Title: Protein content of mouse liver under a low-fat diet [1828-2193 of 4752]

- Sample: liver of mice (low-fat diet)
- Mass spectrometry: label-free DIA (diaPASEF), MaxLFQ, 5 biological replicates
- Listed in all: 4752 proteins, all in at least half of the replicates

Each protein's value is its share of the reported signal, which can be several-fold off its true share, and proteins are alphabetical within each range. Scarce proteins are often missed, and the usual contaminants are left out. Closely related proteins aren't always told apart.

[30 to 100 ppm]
- Abca8b
- Abcb4
- Abcb8
- Abcf2
- Abcf3
- Abcg2
- Acmsd
- Acot7
- Acsl3
- Acyp1
- Adap2
- Adck5
- Adprm
- Afg3l1
- Afmid
- Agfg2
- Agk
- Agpat3
- Ahcyl1
- Ahnak
- Aimp1
- Aimp2
- Akap1
- Alcam
- Alg2
- Alg5
- Amy2a5
- Ankfy1
- Anxa11
- Anxa3
- Ap1s1
- Ap3b1
- Apoh
- Arfgap2
- Arl6ip5
- Arl8b
- Armt1
- Arpc1b
- Atg4b
- Atp1b3
- Atp6v0a1
- Atp6v1c1
- Atp6v1g1
- Atp6v1h
- Atxn2
- Auh
- Azgp1
- Bag1
- Bag6
- Bax
- Bche
- Bcs1l
- Bpgm
- C5
- C9
- Ca8
- Cab39
- Capn1
- Casp3
- Casp6
- Ccar1
- Ccdc22
- Celf1
- Cfh
- Chmp3
- Chordc1
- Ckap4
- Clec4f
- Clint1
- Cnot1
- Cnot3
- Col6a2
- Colgalt1
- Cops3
- Coq6
- Coro1c
- Cpsf2
- Cpsf6
- Cstf2
- Ctif
- Cul2
- Cul3
- Cyfip1
- Cyp17a1
- Cyp2c68
- Cyp39a1
- Ddx21
- Dek
- Dhcr7
- Dhx30
- Dkc1
- Drg2
- Dsp
- Dynll2
- Ecsit
- Eea1
- Ehd1
- Eif2ak2
- Eif2b3
- Eif2b4
- Eif3i
- Enoph1
- Epb41
- Exoc3
- Ezr
- Fadd
- Fam210b
- Fhip2a
- Fitm2
- Fkbp3
- Fkbp8
- Fmo2
- Fndc3b
- Fus
- Fxr1
- G6pc1
- Gabarap
- Gas2
- Gbf1
- Gbp9
- Gfm1
- Ggt5
- Ghitm
- Glyr1
- Gmfb
- Gmppb
- Gnas
- Gng12
- Gosr1
- Gpld1
- Grb7
- Grsf1
- Gstm5
- Gyg1
- Hax1
- Hbs1l
- Hcfc1
- Hectd3
- Herc1
- Hk1
- Hmgb2
- Hmgcs1
- Hmgn5
- Hmox2
- Hnrnpdl
- Hnrnpul2
- Hook3
- Hp
- Hs1bp3
- Hsd17b7
- Hspa4l
- Htra2
- Huwe1
- Idh3g
- Ifi47
- Igfbp2
- Ighg2b
- Impdh2
- Ipo9
- Isg15
- Isoc2b
- Itga1
- Itpa
- Itpr2
- Kdsr
- Klc4
- Kpna3
- L3hypdh
- Lgals1
- Lgals3bp
- Limd1
- Lin7a
- Lipe
- Lpp
- Lsm8
- Lsr
- Lyplal1
- Macrod1
- Magt1
- Man2b1
- Man2c1
- Manba
- Map2k1
- Map2k4
- Mapre1
- Mesd
- Mif4gd
- Mix23
- Mmab
- Mocs1
- Mon2
- Mpdu1
- Mpi
- Mrpl16
- Mrpl41
- Mrpl44
- Mrpl58
- Mrps22
- Mrps27
- Mrps30
- Mrps35
- Mtor
- Mtrex
- Myh11
- Myo1e
- Myo6
- Nae1
- Naglu
- Nags
- Nasp
- Ncbp1
- Nceh1
- Ncstn
- Ndufaf2
- Ndufb9
- Ndufs5
- Ndufv3
- Nfu1
- Nhp2
- Nmi
- Nnmt
- Nop56
- Npc2
- Npepps
- Nsf
- Nsun2
- Nt5e
- Numa1
- Nup160
- Nup205
- Nup85
- Nutf2
- Ogn
- Osbpl2
- Osbpl8
- Otulin
- Pacsin2
- Pacsin3
- Pafah1b1
- Pals2
- Pcbd2
- Pcmt1
- Pdap1
- Pdcd6
- Pde12
- Pdk1
- Pdlim5
- Pdzk1
- Pex19
- Pgm2
- Pgrmc2
- Phkb
- Phpt1
- Pik3ap1
- Pitpna
- Pitrm1
- Plod3
- Pmpcb
- Pnkp
- Ppbp
- Ppm1f
- Ppox
- Ppp1r21
- Ppp2r5e
- Ppp6r3
- Prelp
- Prpf19
- Prps1l1
- Prpsap2
- Psip1
- Psmb10
- Psmd10
- Psme4
- Ptbp3
- Ptpn6
- Pym1
- Q8VE95, UPF0598 protein C8orf82 homolog
- Q8WUR0, Protein C19orf12 homolog
- Rab6b
- Rala
- Ranbp1
- Rangap1
- Rbm47
- Rexo2
- Rfk
- Rigi
- Rpl34
- Rps6ka1
- Rsl1d1
- Ruvbl2
- Sae1
- Sap18b
- Scfd1
- Sdf2l1
- Sec13
- Sec16a
- Sec23b
- Sec24d
- Sel1l
- Serpinf2
- Sf3b2
- Sf3b5
- Sfxn3
- Sigmar1
- Slc22a1
- Slc26a1
- Slc33a1
- Slc39a7
- Slc67a1
- Slk
- Smarcc2
- Snap23
- Snrpb2
- Snrpc
- Snrpf
- Snx5
- Spcs1
- Spg7
- Sphk2
- Spryd4
- Sptb
- Srbd1
- Srp19
- Srsf4
- Stam
- Stat1
- Stau1
- Steap4
- Sub1
- Surf1
- Tbl2
- Tbrg4
- Tcea3
- Tfam
- Tfg
- Tha1
- Thrap3
- Timm10
- Timm9
- Tln2
- Tmem38b
- Tmx1
- Tnpo1
- Tnpo3
- Tomm40
- Tomm6
- Top2b
- Tor1aip1
- Tor1b
- Tpk1
- Tpm4
- Tppp
- Trim25
- Tstd3
- Twf1
- Ube2d3
- Ubxn1
- Ufd1
- Usp19
- Usp39
- Wars1
- Wbp2
- Wdr81
- Xpnpep3
- Zbed5
- Zyx